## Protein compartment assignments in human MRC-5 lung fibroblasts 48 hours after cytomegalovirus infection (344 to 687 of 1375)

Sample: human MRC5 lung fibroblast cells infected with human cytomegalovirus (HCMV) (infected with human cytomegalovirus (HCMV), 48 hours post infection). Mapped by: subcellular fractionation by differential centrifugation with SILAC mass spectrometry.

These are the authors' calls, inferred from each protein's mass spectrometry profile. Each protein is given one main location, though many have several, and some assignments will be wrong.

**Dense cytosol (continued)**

| Gene | Name | Note |
| --- | --- | --- |
| UBE2M | NEDD8-conjugating enzyme Ubc12 |  |
| UBL5 | Ubiquitin-like protein 5 |  |
| UGDH | UDP-glucose 6-dehydrogenase |  |
| USO1 | General vesicular transport factor p115 |  |
| USP14 | Ubiquitin carboxyl-terminal hydrolase 14 |  |
| USP5 | Ubiquitin carboxyl-terminal hydrolase 5 |  |
| VIM | Vimentin |  |
| VPS11 | Vacuolar protein sorting-associated protein 11 homolog |  |
| VPS26A | Vacuolar protein sorting-associated protein 26A |  |
| VPS29 | Vacuolar protein sorting-associated protein 29 |  |
| VPS35 | Vacuolar protein sorting-associated protein 35 |  |
| WARS1 | Tryptophan--tRNA ligase, cytoplasmic |  |
| WASHC4 | WASH complex subunit 4 | annotated in UniProt as early endosome |
| WDR26 | WD repeat-containing protein 26 |  |
| XPO1 | Exportin-1 |  |
| YARS1 | Tyrosine--tRNA ligase, cytoplasmic |  |
| YWHAQ | 14-3-3 protein theta |  |
| ZC3HAV1 | Zinc finger CCCH-type antiviral protein 1 |  |
| ZYX | Zyxin |  |

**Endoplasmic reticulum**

| Symbol | Description | Note |
| --- | --- | --- |
| ADPGK | ADP-dependent glucokinase | annotated in UniProt as secreted |
| AGPAT1 | 1-acyl-sn-glycerol-3-phosphate acyltransferase alpha |  |
| ALG1 | Chitobiosyldiphosphodolichol beta-mannosyltransferase |  |
| ALG2 | Alpha-1,3/1,6-mannosyltransferase ALG2 |  |
| ALG3 | Dol-P-Man:Man(5)GlcNAc(2)-PP-Dol alpha-1,3-mannosyltransferase |  |
| ALG5 | Dolichyl-phosphate beta-glucosyltransferase |  |
| ANKLE2 | Ankyrin repeat and LEM domain-containing protein 2 |  |
| APMAP | Adipocyte plasma membrane-associated protein |  |
| APOE | Apolipoprotein E | annotated in UniProt as secreted and extracellular space |
| ASPH | Aspartyl/asparaginyl beta-hydroxylase |  |
| ATP13A1 | Endoplasmic reticulum transmembrane helix translocase |  |
| C1S | Complement C1s subcomponent | annotated in UniProt as secreted and cell surface |
| CALR | Calreticulin |  |
| CALU | Calumenin |  |
| CCDC47 | PAT complex subunit CCDC47 |  |
| CCPG1 | Cell cycle progression protein 1 | annotated in UniProt as cytoplasmic granule membrane |
| CHID1 | Chitinase domain-containing protein 1 | annotated in UniProt as secreted and lysosome |
| CHPF | Chondroitin sulfate synthase 2 | annotated in UniProt as Golgi and cytoplasm |
| CHPF2 | Chondroitin sulfate glucuronyltransferase | annotated in UniProt as Golgi |
| CKAP4 | Cytoskeleton-associated protein 4 |  |
| CNPY2 | Protein canopy homolog 2 |  |
| CNPY4 | Protein canopy homolog 4 | annotated in UniProt as secreted |
| COL12A1 | Collagen alpha-1(XII) chain | annotated in UniProt as secreted and extracellular space |
| COL1A1 | Collagen alpha-1(I) chain | annotated in UniProt as secreted and extracellular space |
| COL1A2 | Collagen alpha-2(I) chain | annotated in UniProt as secreted and extracellular space |
| COL4A1 | Collagen alpha-1(IV) chain | annotated in UniProt as secreted and extracellular space |
| COL4A2 | Collagen alpha-2(IV) chain | annotated in UniProt as secreted and extracellular space |
| COL5A1 | Collagen alpha-1(V) chain | annotated in UniProt as secreted and extracellular space |
| COL6A1 | Collagen alpha-1(VI) chain | annotated in UniProt as secreted and extracellular space |
| COL6A2 | Collagen alpha-2(VI) chain | annotated in UniProt as secreted and extracellular space |
| COL6A3 | Collagen alpha-3(VI) chain | annotated in UniProt as secreted and extracellular space |
| COLGALT1 | Procollagen galactosyltransferase 1 |  |
| CRELD1 | Protein disulfide isomerase CRELD1 |  |
| CRELD2 | Protein disulfide isomerase CRELD2 |  |
| CRTAP | Cartilage-associated protein | annotated in UniProt as secreted and extracellular space |
| CYP20A1 | Cytochrome P450 20A1 |  |
| CYP2U1 | Cytochrome P450 2U1 |  |
| CYP51A1 | Lanosterol 14-alpha demethylase |  |
| DAD1 | Dolichyl-diphosphooligosaccharide--protein glycosyltransferase subunit DAD1 |  |
| DDOST | Dolichyl-diphosphooligosaccharide--protein glycosyltransferase 48 kDa subunit |  |
| DEGS1 | Sphingolipid delta(4)-desaturase DES1 |  |
| DHCR24 | Delta(24)-sterol reductase |  |
| DHCR7 | 7-dehydrocholesterol reductase |  |
| DHRS7 | Dehydrogenase/reductase SDR family member 7 |  |
| DNAJB11 | DnaJ homolog subfamily B member 11 |  |
| DNAJB12 | DnaJ homolog subfamily B member 12 |  |
| DNAJC10 | DnaJ homolog subfamily C member 10 |  |
| DNAJC3 | DnaJ homolog subfamily C member 3 |  |
| DOLPP1 | Dolichyldiphosphatase 1 |  |
| DPM1 | Dolichol-phosphate mannosyltransferase subunit 1 |  |
| ECM1 | Extracellular matrix protein 1 | annotated in UniProt as secreted and extracellular space |
| ELMOD2 | ELMO domain-containing protein 2 |  |
| EMC1 | ER membrane protein complex subunit 1 |  |
| EMC10 | ER membrane protein complex subunit 10 |  |
| EMC2 | ER membrane protein complex subunit 2 |  |
| EMC3 | ER membrane protein complex subunit 3 |  |
| EMC6 | ER membrane protein complex subunit 6 |  |
| EMC7 | Endoplasmic reticulum membrane protein complex subunit 7 |  |
| EMC8 | ER membrane protein complex subunit 8 |  |
| EMILIN1 | EMILIN-1 | annotated in UniProt as secreted and extracellular space |
| ENDOD1 | Endonuclease domain-containing 1 protein | annotated in UniProt as secreted |
| ERAP1 | Endoplasmic reticulum aminopeptidase 1 |  |
| ERO1A | ERO1-like protein alpha |  |
| ESYT2 | Extended synaptotagmin-2 |  |
| EXOC6B | Exocyst complex component 6B |  |
| EXT2 | Exostosin-2 |  |
| FADS2 | Acyl-CoA 6-desaturase |  |
| FBN1 | Fibrillin-1 | annotated in UniProt as secreted and extracellular space |
| FDFT1 | Squalene synthase |  |
| FKBP10 | Peptidyl-prolyl cis-trans isomerase FKBP10 |  |
| FKBP11 | Peptidyl-prolyl cis-trans isomerase FKBP11 |  |
| FKBP7 | Peptidyl-prolyl cis-trans isomerase FKBP7 |  |
| FKBP9 | Peptidyl-prolyl cis-trans isomerase FKBP9 |  |
| FNDC3A | Fibronectin type-III domain-containing protein 3A | annotated in UniProt as Golgi |
| FUCA2 | Plasma alpha-L-fucosidase | annotated in UniProt as secreted |
| GGCX | Vitamin K-dependent gamma-carboxylase |  |
| GOLGB1 | Golgin subfamily B member 1 | annotated in UniProt as Golgi |
| GPR180 | Integral membrane protein GPR180 |  |
| GPX7 | Glutathione peroxidase 7 | annotated in UniProt as secreted |
| H6PD | GDH/6PGL endoplasmic bifunctional protein |  |
| HIP1 | Huntingtin-interacting protein 1 | annotated in UniProt as cytoplasm and nucleus |
| HIP1R | Huntingtin-interacting protein 1-related protein | annotated in UniProt as cytoplasm and perinuclear region |
| HSD17B11 | Estradiol 17-beta-dehydrogenase 11 |  |
| HSD17B12 | Very-long-chain 3-oxoacyl-CoA reductase |  |
| HSP90B1 | Endoplasmin |  |
| HSPA13 | Heat shock 70 kDa protein 13 |  |
| HSPA5 | Endoplasmic reticulum chaperone BiP |  |
| HYOU1 | Hypoxia up-regulated protein 1 |  |
| IKBIP | Inhibitor of nuclear factor kappa-B kinase-interacting protein |  |
| JAGN1 | Protein jagunal homolog 1 |  |
| KTN1 | Kinectin |  |
| LAMB1 | Laminin subunit beta-1 | annotated in UniProt as secreted and extracellular space |
| LAMB2 | Laminin subunit beta-2 | annotated in UniProt as secreted and extracellular space |
| LAMC1 | Laminin subunit gamma-1 | annotated in UniProt as secreted and extracellular space |
| LEMD2 | LEM domain-containing protein 2 | annotated in UniProt as nucleus and cytoplasm |
| LMF2 | Lipase maturation factor 2 |  |
| LPCAT1 | Lysophosphatidylcholine acyltransferase 1 |  |
| LPCAT2 | Lysophosphatidylcholine acyltransferase 2 |  |
| LRPAP1 | Alpha-2-macroglobulin receptor-associated protein |  |
| LRRC59 | Leucine-rich repeat-containing protein 59 |  |
| LSS | Lanosterol synthase |  |
| MAGT1 | Dolichyl-diphosphooligosaccharide--protein glycosyltransferase subunit MAGT1 |  |
| MANF | Mesencephalic astrocyte-derived neurotrophic factor |  |
| MBOAT2 | Membrane-bound glycerophospholipid O-acyltransferase 2 |  |
| MESD | LRP chaperone MESD |  |
| MEST | Mesoderm-specific transcript homolog protein |  |
| MIA2 | Melanoma inhibitory activity protein 2 |  |
| MIA3 | Transport and Golgi organization protein 1 homolog |  |
| MINPP1 | Multiple inositol polyphosphate phosphatase 1 |  |
| MLEC | Malectin |  |
| MOB3C | MOB kinase activator 3C |  |
| MOGS | Mannosyl-oligosaccharide glucosidase |  |
| MTDH | Protein LYRIC |  |
| MYDGF | Myeloid-derived growth factor |  |
| MYH10 | Myosin-10 | annotated in UniProt as cell projection and lamellipodium |
| MYH14 | Myosin-14 |  |
| MYH9 | Myosin-9 | annotated in UniProt as cytoplasm and cytoskeleton |
| MYL1 | Myosin light chain 1/3, skeletal muscle isoform |  |
| MYL12A | Myosin regulatory light chain 12A |  |
| MYL6 | Myosin light polypeptide 6 |  |
| MYO18A | Unconventional myosin-XVIIIa |  |
| NAGLU | Alpha-N-acetylglucosaminidase | annotated in UniProt as lysosome |
| NCEH1 | Neutral cholesterol ester hydrolase 1 |  |
| NCLN | BOS complex subunit NCLN |  |
| NENF | Neudesin |  |
| ODR4 | Protein odr-4 homolog |  |
| OSBPL8 | Oxysterol-binding protein-related protein 8 |  |
| OSTC | Oligosaccharyltransferase complex subunit OSTC |  |
| P3H1 | Prolyl 3-hydroxylase 1 |  |
| P3H2 | Prolyl 3-hydroxylase 2 |  |
| P3H3 | Prolyl 3-hydroxylase 3 |  |
| P3H4 | Endoplasmic reticulum protein SC65 |  |
| P4HA2 | Prolyl 4-hydroxylase subunit alpha-2 |  |
| P4HB | Protein disulfide-isomerase |  |
| PCYOX1L | Prenylcysteine oxidase 1-like | annotated in UniProt as secreted |
| PDIA3 | Protein disulfide-isomerase A3 |  |
| PDIA4 | Protein disulfide-isomerase A4 |  |
| PDIA5 | Protein disulfide-isomerase A5 |  |
| PDIA6 | Protein disulfide-isomerase A6 |  |
| PIGG | GPI ethanolamine phosphate transferase 2, catalytic subunit |  |
| PIGS | GPI-anchor transamidase component PIGS |  |
| PIGT | GPI-anchor transamidase component PIGT |  |
| PIGU | GPI-anchor transamidase component PIGU |  |
| PKD2 | Polycystin-2 |  |
| PLOD1 | Procollagen-lysine,2-oxoglutarate 5-dioxygenase 1 |  |
| PLOD2 | Procollagen-lysine,2-oxoglutarate 5-dioxygenase 2 |  |
| PLOD3 | Multifunctional procollagen lysine hydroxylase and glycosyltransferase LH3 |  |
| POFUT1 | GDP-fucose protein O-fucosyltransferase 1 |  |
| POFUT2 | GDP-fucose protein O-fucosyltransferase 2 |  |
| POGLUT1 | Protein O-glucosyltransferase 1 |  |
| POGLUT3 | Protein O-glucosyltransferase 3 |  |
| PON2 | Serum paraoxonase/arylesterase 2 |  |
| PPIB | Peptidyl-prolyl cis-trans isomerase B |  |
| PPIC | Peptidyl-prolyl cis-trans isomerase C | annotated in UniProt as cytoplasm |
| PRDX4 | Peroxiredoxin-4 |  |
| PRKCSH | Glucosidase 2 subunit beta |  |
| PTDSS1 | Phosphatidylserine synthase 1 |  |
| PXDN | Peroxidasin homolog |  |
| RCN2 | Reticulocalbin-2 |  |
| RCN3 | Reticulocalbin-3 |  |
| RDH11 | Retinol dehydrogenase 11 |  |
| RFT1 | Man(5)GlcNAc(2)-PP-dolichol translocation protein RFT1 |  |
| RHPN2 | Rhophilin-2 | annotated in UniProt as cytoplasm and perinuclear region |
| RPL10A | Large ribosomal subunit protein uL1 | annotated in UniProt as cytoplasm |
| RPL12 | Large ribosomal subunit protein uL11 | annotated in UniProt as cytoplasm |
| RPL15 | Large ribosomal subunit protein eL15 | annotated in UniProt as cytoplasm |
| RPL18 | Large ribosomal subunit protein eL18 |  |
| RPL22 | Large ribosomal subunit protein eL22 | annotated in UniProt as cytoplasm |
| RPL27 | Large ribosomal subunit protein eL27 |  |
| RPL30 | Large ribosomal subunit protein eL30 | annotated in UniProt as cytoplasm |
| RPL6 | Large ribosomal subunit protein eL6 |  |
| RPL7 | Large ribosomal subunit protein uL30 | annotated in UniProt as cytoplasm |
| RPL8 | Large ribosomal subunit protein uL2 | annotated in UniProt as cytoplasm |
| RPLP0 | Large ribosomal subunit protein uL10 | annotated in UniProt as nucleus and cytoplasm |
| RPLP1 | Large ribosomal subunit protein P1 |  |
| RPLP2 | Large ribosomal subunit protein P2 |  |
| RPN1 | Dolichyl-diphosphooligosaccharide--protein glycosyltransferase subunit 1 |  |
| RPN2 | Dolichyl-diphosphooligosaccharide--protein glycosyltransferase subunit 2 |  |
| RRBP1 | Ribosome-binding protein 1 |  |
| SEC11A | Signal peptidase complex catalytic subunit SEC11A |  |
| SEC11C | Signal peptidase complex catalytic subunit SEC11C |  |
| SEC61A1 | Protein transport protein Sec61 subunit alpha isoform 1 |  |
| SEC61A2 | Protein transport protein Sec61 subunit alpha isoform 2 |  |
| SEC61B | Protein transport protein Sec61 subunit beta |  |
| SEC62 | Translocation protein SEC62 |  |
| SEC63 | Translocation protein SEC63 homolog |  |
| SEL1L | Protein sel-1 homolog 1 |  |
| SELENON | Selenoprotein N |  |
| SELENOT | Thioredoxin reductase-like selenoprotein T |  |
| SERPINH1 | Serpin H1 |  |
| SGPL1 | Sphingosine-1-phosphate lyase 1 |  |
| SLC27A4 | Long-chain fatty acid transport protein 4 |  |
| SPCS1 | Signal peptidase complex subunit 1 |  |
| SPCS2 | Signal peptidase complex subunit 2 |  |
| SPCS3 | Signal peptidase complex subunit 3 |  |
| SPTAN1 | Spectrin alpha chain, non-erythrocytic 1 | annotated in UniProt as cytoplasm and cytoskeleton |
| SPTLC1 | Serine palmitoyltransferase 1 |  |
| SRPRA | Signal recognition particle receptor subunit alpha |  |
| SRPRB | Signal recognition particle receptor subunit beta |  |
| SSR1 | Translocon-associated protein subunit alpha |  |
| SSR4 | Translocon-associated protein subunit delta |  |
| STIM1 | Stromal interaction molecule 1 |  |
| STIM2 | Stromal interaction molecule 2 |  |
| STT3A | Dolichyl-diphosphooligosaccharide--protein glycosyltransferase subunit STT3A |  |
| STT3B | Dolichyl-diphosphooligosaccharide--protein glycosyltransferase subunit STT3B |  |
| SUMF2 | Inactive C-alpha-formylglycine-generating enzyme 2 |  |
| TAP1 | Antigen peptide transporter 1 |  |
| TAPBP | Tapasin |  |
| TBL2 | Transducin beta-like protein 2 |  |
| TECR | Very-long-chain enoyl-CoA reductase |  |
| TGFB1 | Transforming growth factor beta-1 proprotein | annotated in UniProt as secreted and extracellular space |
| TMEM205 | Transmembrane protein 205 |  |
| TMEM214 | Transmembrane protein 214 |  |
| TMEM38B | Trimeric intracellular cation channel type B |  |
| TMEM43 | Transmembrane protein 43 |  |
| TMEM97 | Sigma intracellular receptor 2 |  |
| TMTC3 | Protein O-mannosyl-transferase TMTC3 |  |
| TMX2 | Thioredoxin-related transmembrane protein 2 |  |
| TMX3 | Protein disulfide-isomerase TMX3 |  |
| TOR4A | Torsin-4A |  |
| TRAM1 | Translocating chain-associated membrane protein 1 |  |
| TRAM2 | Translocating chain-associated membrane protein 2 |  |
| TTC13 | Tetratricopeptide repeat protein 13 |  |
| TUSC3 | Dolichyl-diphosphooligosaccharide--protein glycosyltransferase subunit TUSC3 |  |
| TXNDC12 | Thioredoxin domain-containing protein 12 |  |
| TXNDC5 | Thioredoxin domain-containing protein 5 |  |
| UFL1 | E3 UFM1-protein ligase 1 |  |
| UFSP2 | Ufm1-specific protease 2 |  |
| UGGT1 | UDP-glucose:glycoprotein glucosyltransferase 1 |  |
| UGGT2 | UDP-glucose:glycoprotein glucosyltransferase 2 |  |
| ULBP2 | UL16-binding protein 2 |  |
| VAPA | Vesicle-associated membrane protein-associated protein A |  |
| VKORC1L1 | Vitamin K epoxide reductase complex subunit 1-like protein 1 |  |
| WFS1 | Wolframin |  |
| ZMPSTE24 | CAAX prenyl protease 1 homolog |  |

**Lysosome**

| Gene name | Protein name | Note |
| --- | --- | --- |
| AGA | N(4)-(beta-N-acetylglucosaminyl)-L-asparaginase |  |
| ARSA | Arylsulfatase A |  |
| ASAH1 | Acid ceramidase |  |
| CLCN7 | H(+)/Cl(-) exchange transporter 7 |  |
| CLN5 | Bis(monoacylglycero)phosphate synthase CLN5 |  |
| CPQ | Carboxypeptidase Q |  |
| CTSA | Lysosomal protective protein |  |
| CTSB | Cathepsin B |  |
| CTSC | Dipeptidyl peptidase 1 |  |
| CTSD | Cathepsin D |  |
| CTSL | Procathepsin L |  |
| CTSZ | Cathepsin Z |  |
| DCTN2 | Dynactin subunit 2 | annotated in UniProt as cytoplasm and cytoskeleton |
| DNASE2 | Deoxyribonuclease-2-alpha |  |
| DPP7 | Dipeptidyl peptidase 2 |  |
| FTL | Ferritin light chain |  |
| GAA | Lysosomal alpha-glucosidase |  |
| GALNS | N-acetylgalactosamine-6-sulfatase |  |
| GANAB | Neutral alpha-glucosidase AB | annotated in UniProt as endoplasmic reticulum and Golgi |
| GBA1 | Lysosomal acid glucosylceramidase |  |
| GGH | Gamma-glutamyl hydrolase |  |
| GLA | Alpha-galactosidase A |  |
| GLB1 | Beta-galactosidase |  |
| GNS | N-acetylglucosamine-6-sulfatase |  |
| GPNMB | Transmembrane glycoprotein NMB |  |
| HEXA | Beta-hexosaminidase subunit alpha |  |
| HEXB | Beta-hexosaminidase subunit beta |  |
| HSD17B7 | 3-keto-steroid reductase/17-beta-hydroxysteroid dehydrogenase 7 | annotated in UniProt as endoplasmic reticulum |
| HSPA6 | Heat shock 70 kDa protein 6 |  |
| HTATIP2 | Protein HTATIP2 | annotated in UniProt as cytoplasm |
| LGALS3BP | Galectin-3-binding protein | annotated in UniProt as secreted and extracellular space |
| MAN2B1 | Lysosomal alpha-mannosidase |  |
| MAN2B2 | Epididymis-specific alpha-mannosidase | annotated in UniProt as secreted |
| NAGA | Alpha-N-acetylgalactosaminidase |  |
| NPC2 | NPC intracellular cholesterol transporter 2 |  |
| PLBD2 | Putative phospholipase B-like 2 |  |
| PLD3 | 5'-3' exonuclease PLD3 |  |
| PPT1 | Palmitoyl-protein thioesterase 1 |  |
| PRCP | Lysosomal Pro-X carboxypeptidase |  |
| PRXL2A | Peroxiredoxin-like 2A | annotated in UniProt as cytoplasm and secreted |
| RMDN3 | Regulator of microtubule dynamics protein 3 | annotated in UniProt as mitochondrion and cytoplasm |
| RNASET2 | Ribonuclease T2 |  |
| SCPEP1 | Retinoid-inducible serine carboxypeptidase | annotated in UniProt as secreted |
| SGSH | N-sulphoglucosamine sulphohydrolase |  |
| SIAE | Sialate O-acetylesterase |  |
| TPP1 | Tripeptidyl-peptidase 1 |  |

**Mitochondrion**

| Symbol | Protein | Note |
| --- | --- | --- |
| AARS2 | Alanine--tRNA ligase, mitochondrial |  |
| AASS | Alpha-aminoadipic semialdehyde synthase, mitochondrial |  |
| ABAT | 4-aminobutyrate aminotransferase, mitochondrial |  |
| ABCB7 | Iron-sulfur clusters transporter ABCB7, mitochondrial |  |
| ABHD11 | sn-1-specific diacylglycerol lipase ABHD11 |  |
| ACAA2 | 3-ketoacyl-CoA thiolase, mitochondrial |  |
| ACAD9 | Complex I assembly factor ACAD9, mitochondrial |  |
| ACADM | Medium-chain specific acyl-CoA dehydrogenase, mitochondrial |  |
| ACADSB | Short/branched chain specific acyl-CoA dehydrogenase, mitochondrial |  |
| ACO2 | Aconitate hydratase, mitochondrial |  |
| ACOT13 | Acyl-coenzyme A thioesterase 13 |  |
| ACSF2 | Medium-chain acyl-CoA ligase ACSF2, mitochondrial |  |
| ACSF3 | Malonate--CoA ligase ACSF3, mitochondrial |  |
| ACSL4 | Long-chain-fatty-acid--CoA ligase 4 |  |
| ADPRS | ADP-ribosylhydrolase ARH3 |  |
| AFG3L2 | Mitochondrial inner membrane m-AAA protease component AFG3L2 |  |
| AGK | Acylglycerol kinase, mitochondrial |  |
| AIFM1 | Apoptosis-inducing factor 1, mitochondrial |  |
| AK3 | GTP:AMP phosphotransferase AK3, mitochondrial |  |
| ALDH18A1 | Delta-1-pyrroline-5-carboxylate synthase |  |
| ALDH1B1 | Aldehyde dehydrogenase X, mitochondrial |  |
| ALDH1L2 | Mitochondrial 10-formyltetrahydrofolate dehydrogenase |  |
| ALDH2 | Aldehyde dehydrogenase, mitochondrial |  |
| ALDH4A1 | Delta-1-pyrroline-5-carboxylate dehydrogenase, mitochondrial |  |
| ALDH6A1 | Methylmalonate-semialdehyde/malonate-semialdehyde dehydrogenase [acylating], mitochondrial |  |
| ALDH7A1 | Alpha-aminoadipic semialdehyde dehydrogenase |  |
| ALDH9A1 | 4-trimethylaminobutyraldehyde dehydrogenase | annotated in UniProt as cytoplasm and cytosol |
| APOOL | MICOS complex subunit MIC27 |  |
| ARMC10 | Armadillo repeat-containing protein 10 |  |
| ARMCX3 | Armadillo repeat-containing X-linked protein 3 |  |
| ATAD3A | ATPase family AAA domain-containing protein 3A |  |
| ATP5F1A | ATP synthase F(1) complex subunit alpha, mitochondrial |  |
| ATP5F1D | ATP synthase F(1) complex subunit delta, mitochondrial |  |
| ATP5IF1 | ATPase inhibitor, mitochondrial |  |
| ATP5ME | ATP synthase F(0) complex subunit e, mitochondrial |  |
| ATP5MK | ATP synthase F(0) complex subunit k, mitochondrial |  |
| ATP5PB | ATP synthase peripheral stalk subunit b, mitochondrial |  |
| ATP5PD | ATP synthase peripheral stalk subunit d, mitochondrial |  |
| ATP5PF | ATP synthase peripheral stalk subunit F6, mitochondrial |  |
| ATP5PO | ATP synthase peripheral stalk subunit OSCP, mitochondrial |  |
| AUH | Methylglutaconyl-CoA hydratase, mitochondrial |  |
| BAK1 | Bcl-2 homologous antagonist/killer |  |
| BAX | Apoptosis regulator BAX |  |
| BCAT2 | Branched-chain-amino-acid aminotransferase, mitochondrial |  |